== Drosophila melanogaster Tbca Tubulin-specific chaperone A [Q9V9U7] ==

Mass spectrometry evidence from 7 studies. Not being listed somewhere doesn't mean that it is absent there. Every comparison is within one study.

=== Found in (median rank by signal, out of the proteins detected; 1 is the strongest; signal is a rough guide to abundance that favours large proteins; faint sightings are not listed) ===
embryo: rank 430 of 1600 (1 study)
S2 cells (Drosophila melanogaster with Cricket paralysis virus): rank 410 of 1400 (1 study)
S2 cells: rank 440 of 1400 (1 study)
S2R+ cells: rank 800 of 4200 (1 study)
testis: rank 1400 of 5700 (1 study)
prepupa: rank 1800 of 6900 (1 study)
larva: rank 2200 of 5100 (2 studies, 1600 to 2800)
midgut: rank 1700 of 2400 (1 study)